**GTP 3',8-cyclase (moaA), Staphylococcus aureus [P69848]**

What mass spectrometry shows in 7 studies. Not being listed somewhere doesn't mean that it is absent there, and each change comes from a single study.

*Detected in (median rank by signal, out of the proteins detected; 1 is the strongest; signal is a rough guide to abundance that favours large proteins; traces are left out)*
  cultured cells	#820 of 1500 (6 studies, 350 to 1200)

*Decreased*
  ciprofloxacin-sensitive Staphylococcus aureus (strain NCTC 8325 background) | A549 cell infection environment vs TSB medium | 2.1-fold (n=3)
  Staphylococcus aureus NCTC 8325 cultures in stationary growth phase | 3.13 µM I16 vs DMSO, stationary phase | 1.6-fold (n=3)
  Staphylococcus aureus USA300 Lac (JE2) cells | 6 µM L15 (5 h) vs DMSO | 2.5-fold (n=4)